Macaca mulatta AP2A2, AP-2 complex subunit alpha [H9Z5S3]

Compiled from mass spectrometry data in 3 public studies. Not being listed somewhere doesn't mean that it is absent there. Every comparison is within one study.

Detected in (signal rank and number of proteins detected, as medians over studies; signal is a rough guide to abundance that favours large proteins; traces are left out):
supramarginal gyrus | no. 350 of 6200 (1 study)
superior temporal gyrus | no. 370 of 6000 (1 study)
frontal pole | no. 450 of 6000 (1 study)
hypothalamus | no. 460 of 6100 (1 study)
dorsolateral prefrontal cortex | no. 230 of 1100 (1 study)
hippocampus | no. 620 of 5800 (1 study)
entorhinal cortex | no. 290 of 1300 (1 study)
primary visual cortex | no. 330 of 1200 (1 study)
lung | no. 1100 of 6200 (1 study)
kidney | no. 1200 of 5900 (1 study)
cecum | no. 1200 of 6500 (1 study)
spleen | no. 1400 of 6400 (1 study)
aortic arch | no. 1300 of 4800 (1 study)
adrenal gland | no. 1500 of 7100 (1 study)
fallopian tube | no. 1600 of 6400 (1 study)
carotid artery | no. 1300 of 4500 (1 study)
duodenum | no. 1500 of 5900 (1 study)
seminal plasma | no. 860 of 1600 (1 study)
pituitary gland | no. 1800 of 7200 (1 study)
liver | no. 1500 of 4900 (1 study)
uterus | no. 1600 of 4800 (1 study)
stomach | no. 1800 of 6600 (1 study)
femoral vein | no. 1400 of 3300 (1 study)
thyroid gland | no. 1800 of 5000 (1 study)
skin of back | no. 1900 of 5300 (1 study)
femoral artery | no. 1600 of 3500 (1 study)
ileocecum | no. 2100 of 5300 (1 study)
thymus | no. 2300 of 6800 (1 study)
pancreas | no. 2200 of 5300 (1 study)
ovary | no. 2300 of 4400 (1 study)